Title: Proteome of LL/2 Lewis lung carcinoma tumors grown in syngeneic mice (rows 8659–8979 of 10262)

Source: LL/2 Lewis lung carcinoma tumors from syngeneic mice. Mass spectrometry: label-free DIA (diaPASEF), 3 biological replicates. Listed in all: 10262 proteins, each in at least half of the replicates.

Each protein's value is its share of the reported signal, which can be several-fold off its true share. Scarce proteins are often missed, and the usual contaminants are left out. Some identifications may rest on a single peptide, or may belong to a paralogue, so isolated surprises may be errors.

Symbol	Abundance (ppm)	Detected in
Tbc1d10c	2.3	3/3
Traf3	2.3	3/3
Sfxn4	2.3	3/3
Plxnb1	2.3	3/3
Ino80d	2.3	3/3
Bbc3	2.3	3/3
Enpp1	2.3	3/3
Cdip1	2.3	3/3
Hcar2	2.2	3/3
Abcg3	2.2	3/3
Apbb1	2.2	3/3
Mks1	2.2	3/3
Mettl25	2.2	3/3
Tnfrsf9	2.2	3/3
Wdsub1	2.2	3/3
Triap1	2.2	3/3
Serpinb5	2.2	3/3
Traf4	2.2	3/3
Zcrb1	2.2	3/3
Spred1	2.2	3/3
F13b	2.2	3/3
Ppip5k1	2.2	3/3
Mfsd9	2.2	3/3
Usb1	2.2	3/3
Siva1	2.2	3/3
Wdr19	2.2	3/3
Efcab7	2.2	3/3
Fbxo31	2.2	3/3
Sema3e	2.2	3/3
Sesn2	2.2	3/3
Nus1	2.2	3/3
Bcl9	2.2	3/3
Ggt1	2.2	3/3
Prkce	2.2	3/3
Mat1a	2.2	3/3
Grtp1	2.2	3/3
Cradd	2.2	3/3
Pax3	2.2	3/3
Cct6b	2.2	3/3
Zfp41	2.2	3/3
Lrrc75a	2.2	3/3
Smug1	2.2	3/3
Hbegf	2.2	3/3
Zfand3	2.2	3/3
Tnrc6b	2.2	3/3
Prr12	2.2	3/3
Cd37	2.2	2/3
Ccdc9b	2.2	3/3
Fam193a	2.2	3/3
Rad51d	2.2	3/3
Rhou	2.2	3/3
Kifc3	2.2	3/3
Pias3	2.2	3/3
Prag1	2.2	3/3
Myom1	2.2	3/3
Fam174a	2.2	3/3
Slc7a2	2.2	3/3
Pex39	2.2	3/3
Trim7	2.2	3/3
Znf496	2.2	3/3
Il3ra	2.2	3/3
Havcr2	2.2	3/3
Spag5	2.2	3/3
Itgb1bp1	2.2	3/3
Nudt1	2.2	3/3
Cd302	2.2	3/3
Fzd1	2.2	3/3
F12	2.2	3/3
Zfp62	2.2	3/3
Fancg	2.2	3/3
Snca	2.2	3/3
Rgcc	2.2	3/3
Homer1	2.2	3/3
Amd2/Amd1	2.2	3/3
Lifr	2.1	3/3
Zkscan3	2.1	3/3
Trmt44	2.1	3/3
Spata2	2.1	3/3
Tlr1	2.1	3/3
Tcf7l1	2.1	3/3
Sash1	2.1	3/3
Sema6b	2.1	3/3
Taf1c	2.1	3/3
Rbmy/Rbmyf9	2.1	2/3
C2cd3	2.1	3/3
Paqr4	2.1	3/3
Stap1	2.1	3/3
Tbkbp1	2.1	3/3
Dcp1b	2.1	3/3
Zfand5	2.1	3/3
Fam219b	2.1	3/3
Fam135a	2.1	3/3
Fap	2.1	3/3
Grap2	2.1	3/3
Cenps	2.1	3/3
Q9CWU4	2.1	3/3
Plekha8	2.1	3/3
Siah1a	2.1	3/3
Six3	2.1	3/3
Slc7a8	2.1	3/3
Id1	2.1	3/3
Pcgf5	2.1	3/3
Pglyrp2	2.1	3/3
Pilra	2.1	3/3
Tubg2	2.1	3/3
Tent5a	2.1	3/3
Fbxw4	2.1	3/3
Fgd1	2.1	3/3
Ccdc69	2.1	3/3
Trpm4	2.1	3/3
Esco1	2.1	3/3
Kbtbd8	2.1	3/3
Uri1	2.1	3/3
Yod1	2.1	3/3
Cdt1	2.1	3/3
Gse1	2.1	3/3
Cxxc4	2.1	2/3
Q922M7	2.1	3/3
Fmn1	2.1	3/3
Rab44	2.1	3/3
Wnt7b	2.1	3/3
Cdr2	2.1	3/3
Psen2	2.1	3/3
Q5EBG8	2.1	3/3
Bcl2l2	2.1	3/3
Arhgap39	2.1	3/3
Clca2	2.1	3/3
Zfp90	2.1	3/3
Sult1a1	2.1	3/3
Ly6i	2.1	2/3
Heg1	2.1	3/3
Ppp1r14a	2.1	3/3
Gypc	2.1	3/3
Rpain	2.1	3/3
Cdyl	2.1	3/3
Smim13	2.1	3/3
Svbp	2.1	3/3
Tbc1d2	2.1	3/3
Ranbp6	2.1	3/3
Usp22	2.1	3/3
Gmnn	2.1	3/3
Jarid2	2.1	3/3
Sh3rf1	2.1	3/3
Mtrf1	2.1	3/3
Klrb1a/Klrb1b	2	2/3
Mus81	2	3/3
Thsd4	2	3/3
Shpk	2	3/3
Mmp2	2	3/3
Ank2	2	3/3
Fam222b	2	3/3
Ulk3	2	3/3
Mtfmt	2	3/3
Otud3	2	3/3
Cep78	2	3/3
Dpep2	2	3/3
Cep162	2	3/3
Krcc1	2	3/3
Zbtb45	2	3/3
Kics2	2	3/3
Gnb1l	2	3/3
Aldh3b3	2	2/3
Hdac7	2	3/3
Dgkq	2	3/3
P01741	2	2/3
Nr1h2	2	3/3
Znf8	2	3/3
Tbx15	2	3/3
Srr	2	3/3
Dnaaf2	2	3/3
Cep97	2	3/3
Mcph1	2	3/3
Trem3	2	3/3
Dennd3	2	3/3
Brwd3	2	3/3
Cenpt	2	3/3
Diaph3	2	3/3
Tlr5	2	3/3
Dapp1	2	3/3
Senp5	2	3/3
Spon1	2	3/3
Rap1gap2	2	3/3
Tbc1d7	2	3/3
Map7d2	2	2/3
Klhdc10	2	3/3
Cdca2	2	3/3
Mapk8ip3	2	3/3
Trim30a	2	3/3
Pcdhga4	2	3/3
Ctnnal1	2	3/3
Hdac5	2	3/3
Cd80	2	3/3
Taf10	2	3/3
Hnf1a	2	2/3
Csf2rb	2	3/3
Mcm10	2	3/3
Syde1	2	3/3
Tcf3	2	3/3
Map3k6	2	3/3
C1s2	2	2/3
Nlrp10	2	3/3
Kdm4c	2	3/3
Pik3r5	2	3/3
Pbx1	2	3/3
Elk4	2	3/3
Plxdc1	2	2/3
Thsd1	2	3/3
Fbxl3	1.9	3/3
Ttc32	1.9	3/3
Il17b	1.9	2/3
Snapc4	1.9	3/3
Galnt12	1.9	3/3
Camsap3	1.9	3/3
Rad9a	1.9	3/3
Ptpn4	1.9	3/3
Dync2h1	1.9	3/3
Cd55	1.9	3/3
Tfeb	1.9	3/3
Prkrip1	1.9	3/3
Prelid3b	1.9	3/3
Cd244	1.9	3/3
Col8a1	1.9	3/3
Gypa	1.9	3/3
Phkg1	1.9	3/3
Frs2	1.9	3/3
Nek4	1.9	3/3
Gtf3a	1.9	3/3
Cercam	1.9	3/3
Emp2	1.9	3/3
Ndufaf8	1.9	3/3
Cpn1	1.9	3/3
Recql5	1.9	3/3
Lama2	1.9	3/3
Pde10a	1.9	3/3
Klhl15	1.9	3/3
Rell1	1.9	3/3
Fbxo9	1.9	3/3
Lyrm9	1.9	3/3
Kdm5b	1.9	3/3
Rassf4	1.9	3/3
Naa80	1.9	3/3
Gxylt2	1.9	3/3
Fbh1	1.9	3/3
Tbc1d31	1.9	3/3
Arhgap28	1.9	3/3
Tlcd4	1.9	2/3
Tmem94	1.9	3/3
Arhgap19	1.9	3/3
Nipsnap1	1.9	3/3
Mvb12b	1.9	3/3
Nol4l	1.9	3/3
Bbs1	1.9	3/3
Znf382	1.9	3/3
Rtp4	1.9	3/3
Arhgap21	1.9	3/3
Dap	1.9	3/3
Gtf2ird1	1.9	3/3
Bub1	1.9	3/3
Atxn7l3	1.9	3/3
Sac3d1	1.9	3/3
Rit1	1.9	3/3
Sh3rf3	1.9	2/3
Cd99l2	1.9	3/3
Bok	1.9	3/3
Fyb1	1.9	3/3
Rhof	1.9	2/3
Zbtb7b	1.9	3/3
Med29	1.9	3/3
Dna2	1.9	3/3
Dffb	1.9	3/3
Fam221a	1.9	3/3
Rad54l2	1.9	3/3
Klf3	1.9	3/3
Prf1	1.9	3/3
Cenpw	1.9	3/3
Il1b	1.9	2/3
Thnsl2	1.9	3/3
C2	1.9	3/3
Mex3b	1.9	3/3
Nos1	1.8	3/3
Jam2	1.8	3/3
Selp	1.8	2/3
Olfml3	1.8	3/3
Mterf1b/Mterf1a	1.8	3/3
Zxdb	1.8	3/3
Tmem219	1.8	3/3
Rnf19b	1.8	3/3
Lrrcc1	1.8	3/3
Q9CR55	1.8	3/3
Kif18b	1.8	3/3
Ear1	1.8	3/3
Hivep2	1.8	3/3
Tspan33	1.8	2/3
Tnfaip1	1.8	3/3
Rcsd1	1.8	3/3
Nrbp2	1.8	3/3
Lpin2	1.8	3/3
Gpank1	1.8	3/3
Ptrh1	1.8	3/3
Chsy3	1.8	3/3
E2f8	1.8	3/3
S100a3	1.8	3/3
Ly6g	1.8	3/3
Pclaf	1.8	3/3
Tnfsf12	1.8	3/3
Kcnq5	1.8	3/3
Jak2	1.8	3/3
Msantd3	1.8	3/3
Rnf8	1.8	3/3
Mif4gd	1.8	3/3
Aasdh	1.8	2/3
Lmbr1	1.8	3/3
Ksr1	1.8	3/3
Nlk	1.8	3/3
Faap20	1.8	3/3
Inpp4b	1.8	3/3
Adgrg1	1.8	3/3
Dtwd1	1.8	3/3
Trerf1	1.8	3/3
Fem1c	1.8	3/3
Cntrl	1.8	3/3